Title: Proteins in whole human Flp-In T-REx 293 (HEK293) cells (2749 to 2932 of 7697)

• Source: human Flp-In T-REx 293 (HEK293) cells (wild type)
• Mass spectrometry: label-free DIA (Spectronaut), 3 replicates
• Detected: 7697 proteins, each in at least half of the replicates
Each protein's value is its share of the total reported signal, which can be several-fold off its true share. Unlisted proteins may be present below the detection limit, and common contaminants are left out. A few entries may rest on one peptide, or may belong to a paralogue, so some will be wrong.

2749. PIAS2, E3 SUMO-protein ligase PIAS2 [O75928] [44 ppm]
2750. HSDL2, Hydroxysteroid dehydrogenase-like protein 2 [Q6YN16] [44 ppm]
2751. SNCA, Alpha-synuclein [P37840] [44 ppm]
2752. CWF19L2, CWF19-like protein 2 [Q2TBE0] [44 ppm]
2753. URB2, Unhealthy ribosome biogenesis protein 2 homolog [Q14146] [44 ppm]
2754. MRPL44, Large ribosomal subunit protein mL44 [Q9H9J2] [44 ppm]
2755. LIPA, Lysosomal acid lipase/cholesteryl ester hydrolase [P38571] [44 ppm]
2756. ADPRS, ADP-ribosylhydrolase ARH3 [Q9NX46] [44 ppm]
2757. SAR1B, Small COPII coat GTPase SAR1B [Q9Y6B6] [44 ppm]
2758. TRAM1, Translocating chain-associated membrane protein 1 [Q15629] [44 ppm]
2759. MT-ND2, NADH-ubiquinone oxidoreductase chain 2 [P03891] [44 ppm]
2760. BRD4, Bromodomain-containing protein 4 [O60885] [44 ppm]
2761. MSI2, RNA-binding protein Musashi homolog 2 [Q96DH6] [44 ppm]
2762. WDR4, tRNA (guanine-N(7)-)-methyltransferase non-catalytic subunit WDR4 [P57081] [44 ppm]
2763. TBC1D24, TBC1 domain family member 24 [Q9ULP9] [44 ppm]
2764. MTFP1, Mitochondrial fission process protein 1 [Q9UDX5] [44 ppm]
2765. AFDN, Afadin [P55196] [44 ppm]
2766. CAPN7, Calpain-7 [Q9Y6W3] [44 ppm]
2767. NDUFA8, NADH dehydrogenase [ubiquinone] 1 alpha subcomplex subunit 8 [P51970] [44 ppm]
2768. ZW10, Centromere/kinetochore protein zw10 homolog [O43264] [44 ppm]
2769. DYRK1A, Dual specificity tyrosine-phosphorylation-regulated kinase 1A [Q13627] [44 ppm]
2770. SATB2, DNA-binding protein SATB2 [Q9UPW6] [44 ppm]
2771. SUZ12, Polycomb protein SUZ12 [Q15022] [44 ppm]
2772. DOCK7, Dedicator of cytokinesis protein 7 [Q96N67] [44 ppm]
2773. OGFOD1, Prolyl 3-hydroxylase OGFOD1 [Q8N543] [44 ppm]
2774. EMC10, ER membrane protein complex subunit 10 [Q5UCC4] [44 ppm]
2775. NDUFB11, NADH dehydrogenase [ubiquinone] 1 beta subcomplex subunit 11, mitochondrial [Q9NX14] [44 ppm]
2776. CRLF3, Cytokine receptor-like factor 3 [Q8IUI8] [44 ppm]
2777. PURB, Transcriptional regulator protein Pur-beta [Q96QR8] [44 ppm]
2778. POLR2L, DNA-directed RNA polymerases I, II, and III subunit RPABC5 [P62875] [44 ppm]
2779. SH3GLB1, Endophilin-B1 [Q9Y371] [44 ppm]
2780. RRP7A, Ribosomal RNA-processing protein 7 homolog A [Q9Y3A4] [44 ppm]
2781. DERA, Deoxyribose-phosphate aldolase [Q9Y315] [44 ppm]
2782. XRCC4, DNA repair protein XRCC4 [Q13426] [44 ppm]
2783. AKT1, RAC-alpha serine/threonine-protein kinase [P31749] [44 ppm]
2784. GMFB, Glia maturation factor beta [P60983] [44 ppm]
2785. CTCF, Transcriptional repressor CTCF [P49711] [44 ppm]
2786. PCID2, PCI domain-containing protein 2 [Q5JVF3] [44 ppm]
2787. HAUS5, HAUS augmin-like complex subunit 5 [O94927] [44 ppm]
2788. NPC2, NPC intracellular cholesterol transporter 2 [P61916] [44 ppm]
2789. GRAMD1A, Protein Aster-A [Q96CP6] [43 ppm]
2790. HSD17B11, Estradiol 17-beta-dehydrogenase 11 [Q8NBQ5] [43 ppm]
2791. HIRIP3, HIRA-interacting protein 3 [Q9BW71] [43 ppm]
2792. ASF1B, Histone chaperone ASF1B [Q9NVP2] [43 ppm]
2793. AP1S2, AP-1 complex subunit sigma-2 [P56377] [43 ppm]
2794. MIPEP, Mitochondrial intermediate peptidase [Q99797] [43 ppm]
2795. GPATCH4, G patch domain-containing protein 4 [Q5T3I0] [43 ppm]
2796. ZMYND8, MYND-type zinc finger-containing chromatin reader ZMYND8 [Q9ULU4] [43 ppm]
2797. NFIB, Nuclear factor 1 B-type [O00712] [43 ppm]
2798. PIGS, GPI-anchor transamidase component PIGS [Q96S52] [43 ppm]
2799. MAP2K7, Dual specificity mitogen-activated protein kinase kinase 7 [O14733] [43 ppm]
2800. TPM3, Tropomyosin alpha-3 chain [P06753] [43 ppm]
2801. REEP4, Receptor expression-enhancing protein 4 [Q9H6H4] [43 ppm]
2802. EMC4, ER membrane protein complex subunit 4 [Q5J8M3] [43 ppm]
2803. FUCA1, Tissue alpha-L-fucosidase [P04066] [43 ppm]
2804. VPS51, Vacuolar protein sorting-associated protein 51 homolog [Q9UID3] [43 ppm]
2805. GNAI1, Guanine nucleotide-binding protein G(i) subunit alpha-1 [P63096] [43 ppm]
2806. TPMT, Thiopurine S-methyltransferase [P51580] [43 ppm]
2807. MRPL54, Large ribosomal subunit protein mL54 [Q6P161] [43 ppm]
2808. NPC1, NPC intracellular cholesterol transporter 1 [O15118] [43 ppm]
2809. XPO6, Exportin-6 [Q96QU8] [43 ppm]
2810. INTS5, Integrator complex subunit 5 [Q6P9B9] [43 ppm]
2811. ZNF512, Zinc finger protein 512 [Q96ME7] [43 ppm]
2812. MRPS33, Small ribosomal subunit protein mS33 [Q9Y291] [43 ppm]
2813. ATP6V1G1, V-type proton ATPase subunit G 1 [O75348] [43 ppm]
2814. BUD23, 18S rRNA (guanine-N(7))-methyltransferase [O43709] [43 ppm]
2815. GSTP1, Glutathione S-transferase P [P09211] [43 ppm]
2816. MRPL37, Large ribosomal subunit protein mL37 [Q9BZE1] [43 ppm]
2817. MAGED1, Melanoma-associated antigen D1 [Q9Y5V3] [43 ppm]
2818. RBM6, RNA-binding protein 6 [P78332] [43 ppm]
2819. CA8, Carbonic anhydrase-related protein [P35219] [43 ppm]
2820. TRAPPC12, Trafficking protein particle complex subunit 12 [Q8WVT3] [43 ppm]
2821. MORC2, ATPase MORC2 [Q9Y6X9] [43 ppm]
2822. URB1, Nucleolar pre-ribosomal-associated protein 1 [O60287] [43 ppm]
2823. KATNB1, Katanin p80 WD40 repeat-containing subunit B1 [Q9BVA0] [43 ppm]
2824. MRPL50, Large ribosomal subunit protein mL50 [Q8N5N7] [43 ppm]
2825. USP48, Ubiquitin carboxyl-terminal hydrolase 48 [Q86UV5] [43 ppm]
2826. SCYL2, SCY1-like protein 2 [Q6P3W7] [43 ppm]
2827. PREB, Guanine nucleotide-exchange factor SEC12 [Q9HCU5] [43 ppm]
2828. PHC2, Polyhomeotic-like protein 2 [Q8IXK0] [42 ppm]
2829. NXN, Nucleoredoxin [Q6DKJ4] [42 ppm]
2830. UBE2G1, Ubiquitin-conjugating enzyme E2 G1 [P62253] [42 ppm]
2831. UBL4A, Ubiquitin-like protein 4A [P11441] [42 ppm]
2832. PATL1, Protein PAT1 homolog 1 [Q86TB9] [42 ppm]
2833. INF2, Inverted formin-2 [Q27J81] [42 ppm]
2834. ANAPC4, Anaphase-promoting complex subunit 4 [Q9UJX5] [42 ppm]
2835. TTC19, Tetratricopeptide repeat protein 19, mitochondrial [Q6DKK2] [42 ppm]
2836. FIP1L1, Pre-mRNA 3'-end-processing factor FIP1 [Q6UN15] [42 ppm]
2837. MSH3, DNA mismatch repair protein Msh3 [P20585] [42 ppm]
2838. SLC25A21, Mitochondrial 2-oxodicarboxylate carrier [Q9BQT8] [42 ppm]
2839. METTL13, eEF1A lysine and N-terminal methyltransferase [Q8N6R0] [42 ppm]
2840. NIPBL, Nipped-B-like protein [Q6KC79] [42 ppm]
2841. CNOT7, CCR4-NOT transcription complex subunit 7 [Q9UIV1] [42 ppm]
2842. CDC42BPA, Serine/threonine-protein kinase MRCK alpha [Q5VT25] [42 ppm]
2843. RAC3, Ras-related C3 botulinum toxin substrate 3 [P60763] [42 ppm]
2844. MAN2A1, Alpha-mannosidase 2 [Q16706] [42 ppm]
2845. PCNT, Pericentrin [O95613] [42 ppm]
2846. THOC7, THO complex subunit 7 [Q6I9Y2] [42 ppm]
2847. RTF1, RNA polymerase-associated protein RTF1 homolog [Q92541] [42 ppm]
2848. COPS7B, COP9 signalosome complex subunit 7b [Q9H9Q2] [42 ppm]
2849. PRKAR2B, cAMP-dependent protein kinase type II-beta regulatory subunit [P31323] [42 ppm]
2850. BRAT1, Integrator complex assembly factor BRAT1 [Q6PJG6] [42 ppm]
2851. MRPL12, Large ribosomal subunit protein bL12m [P52815] [42 ppm]
2852. PIGO, GPI ethanolamine phosphate transferase 3, catalytic subunit [Q8TEQ8] [42 ppm]
2853. CDK5, Cyclin-dependent kinase 5 [Q00535] [42 ppm]
2854. ALG1, Chitobiosyldiphosphodolichol beta-mannosyltransferase [Q9BT22] [42 ppm]
2855. FAHD2A, Oxaloacetate tautomerase FAHD2A, mitochondrial [Q96GK7] [42 ppm]
2856. COG7, Conserved oligomeric Golgi complex subunit 7 [P83436] [42 ppm]
2857. ANLN, Anillin [Q9NQW6] [42 ppm]
2858. ACTR6, Actin-related protein 6 [Q9GZN1] [42 ppm]
2859. PALS2, Protein PALS2 [Q9NZW5] [42 ppm]
2860. LARS2, Leucine--tRNA ligase, mitochondrial [Q15031] [42 ppm]
2861. STXBP3, Syntaxin-binding protein 3 [O00186] [42 ppm]
2862. PSME2, Proteasome activator complex subunit 2 [Q9UL46] [42 ppm]
2863. ANKFY1, Rabankyrin-5 [Q9P2R3] [42 ppm]
2864. AASS, Alpha-aminoadipic semialdehyde synthase, mitochondrial [Q9UDR5] [42 ppm]
2865. ADO, 2-aminoethanethiol dioxygenase [Q96SZ5] [42 ppm]
2866. ALDH1B1, Aldehyde dehydrogenase X, mitochondrial [P30837] [42 ppm]
2867. ABCC4, ATP-binding cassette sub-family C member 4 [O15439] [41 ppm]
2868. ZNF768, Zinc finger protein 768 [Q9H5H4] [41 ppm]
2869. BPNT2, Golgi-resident adenosine 3',5'-bisphosphate 3'-phosphatase [Q9NX62] [41 ppm]
2870. INTS13, Integrator complex subunit 13 [Q9NVM9] [41 ppm]
2871. KIAA2013, Uncharacterized protein KIAA2013 [Q8IYS2] [41 ppm]
2872. AUP1, Lipid droplet-regulating VLDL assembly factor AUP1 [Q9Y679] [41 ppm]
2873. TIMM21, Mitochondrial import inner membrane translocase subunit Tim21 [Q9BVV7] [41 ppm]
2874. KBTBD6, Kelch repeat and BTB domain-containing protein 6 [Q86V97] [41 ppm]
2875. ZFAND6, AN1-type zinc finger protein 6 [Q6FIF0] [41 ppm]
2876. IFT56, Intraflagellar transport protein 56 [A0AVF1] [41 ppm]
2877. PIR, Pirin [O00625] [41 ppm]
2878. SZT2, KICSTOR complex protein SZT2 [Q5T011] [41 ppm]
2879. SNX4, Sorting nexin-4 [O95219] [41 ppm]
2880. SMYD5, Protein-lysine N-trimethyltransferase SMYD5 [Q6GMV2] [41 ppm]
2881. CTU1, Cytoplasmic tRNA 2-thiolation protein 1 [Q7Z7A3] [41 ppm]
2882. HPF1, Histone PARylation factor 1 [Q9NWY4] [41 ppm]
2883. VRK3, Serine/threonine-protein kinase VRK3 [Q8IV63] [41 ppm]
2884. POLR1F, DNA-directed RNA polymerase I subunit RPA43 [Q3B726] [41 ppm]
2885. TTC27, Tetratricopeptide repeat protein 27 [Q6P3X3] [41 ppm]
2886. SACS, Sacsin [Q9NZJ4] [41 ppm]
2887. THAP11, THAP domain-containing protein 11 [Q96EK4] [41 ppm]
2888. TMED2, Transmembrane emp24 domain-containing protein 2 [Q15363] [41 ppm]
2889. POLE, DNA polymerase epsilon catalytic subunit A [Q07864] [41 ppm]
2890. ZMYM2, Zinc finger MYM-type protein 2 [Q9UBW7] [41 ppm]
2891. POGLUT3, Protein O-glucosyltransferase 3 [Q7Z4H8] [41 ppm]
2892. VPS50, Syndetin [Q96JG6] [41 ppm]
2893. BIRC6, Dual E2 ubiquitin-conjugating enzyme/E3 ubiquitin-protein ligase BIRC6 [Q9NR09] [41 ppm]
2894. SRCAP, Helicase SRCAP [Q6ZRS2] [41 ppm]
2895. DDX31, ATP-dependent DNA helicase DDX31 [Q9H8H2] [41 ppm]
2896. ARPC3, Actin-related protein 2/3 complex subunit 3 [O15145] [41 ppm]
2897. FCSK, L-fucose kinase [Q8N0W3] [41 ppm]
2898. NACC1, Nucleus accumbens-associated protein 1 [Q96RE7] [41 ppm]
2899. STX7, Syntaxin-7 [O15400] [41 ppm]
2900. NDUFA10, NADH dehydrogenase [ubiquinone] 1 alpha subcomplex subunit 10, mitochondrial [O95299] [41 ppm]
2901. COA7, Cytochrome c oxidase assembly factor 7 [Q96BR5] [41 ppm]
2902. TFB1M, Dimethyladenosine transferase 1, mitochondrial [Q8WVM0] [41 ppm]
2903. CSNK1E, Casein kinase I isoform epsilon [P49674] [41 ppm]
2904. TRNT1, CCA tRNA nucleotidyltransferase 1, mitochondrial [Q96Q11] [41 ppm]
2905. PRXL2A, Peroxiredoxin-like 2A [Q9BRX8] [41 ppm]
2906. PSME4, Proteasome activator complex subunit 4 [Q14997] [41 ppm]
2907. NT5C2, Cytosolic purine 5'-nucleotidase [P49902] [41 ppm]
2908. DNAJC10, DnaJ homolog subfamily C member 10 [Q8IXB1] [41 ppm]
2909. INTS7, Integrator complex subunit 7 [Q9NVH2] [41 ppm]
2910. YBEY, Endoribonuclease YbeY [P58557] [41 ppm]
2911. TCEAL1, Transcription elongation factor A protein-like 1 [Q15170] [40 ppm]
2912. STRN4, Striatin-4 [Q9NRL3] [40 ppm]
2913. TRAF2, TNF receptor-associated factor 2 [Q12933] [40 ppm]
2914. POGZ, Pogo transposable element with ZNF domain [Q7Z3K3] [40 ppm]
2915. PXMP2, Peroxisomal membrane protein 2 [Q9NR77] [40 ppm]
2916. POLRMT, DNA-directed RNA polymerase, mitochondrial [O00411] [40 ppm]
2917. EEFSEC, Selenocysteine-specific elongation factor [P57772] [40 ppm]
2918. WDR74, WD repeat-containing protein 74 [Q6RFH5] [40 ppm]
2919. SERPINB1, Leukocyte elastase inhibitor [P30740] [40 ppm]
2920. GOPC, Golgi-associated PDZ and coiled-coil motif-containing protein [Q9HD26] [40 ppm]
2921. PIGQ, Phosphatidylinositol N-acetylglucosaminyltransferase subunit Q [Q9BRB3] [40 ppm]
2922. METTL1, tRNA (guanine-N(7)-)-methyltransferase [Q9UBP6] [40 ppm]
2923. XRN1, 5'-3' exoribonuclease 1 [Q8IZH2] [40 ppm]
2924. OGFR, Opioid growth factor receptor [Q9NZT2] [40 ppm]
2925. LMF2, Lipase maturation factor 2 [Q9BU23] [40 ppm]
2926. NCOA5, Nuclear receptor coactivator 5 [Q9HCD5] [40 ppm]
2927. NTHL1, Endonuclease III-like protein 1 [P78549] [40 ppm]
2928. RARS2, Probable arginine--tRNA ligase, mitochondrial [Q5T160] [40 ppm]
2929. HOOK1, Protein Hook homolog 1 [Q9UJC3] [40 ppm]
2930. MID1, E3 ubiquitin-protein ligase Midline-1 [O15344] [40 ppm]
2931. SESN2, Sestrin-2 [P58004] [40 ppm]
2932. EML2, Echinoderm microtubule-associated protein-like 2 [O95834] [40 ppm]